== APZ42_007869 – Vitellogenin domain-containing protein in Daphnia magna ==

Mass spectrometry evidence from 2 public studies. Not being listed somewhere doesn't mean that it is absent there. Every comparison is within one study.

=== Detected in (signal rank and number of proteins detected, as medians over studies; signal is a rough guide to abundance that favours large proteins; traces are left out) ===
- whole organism [#9 of 2300 (1 study)]
- whole body [#17 of 4400 (1 study)]
- gut [#2400 of 5000 (1 study)]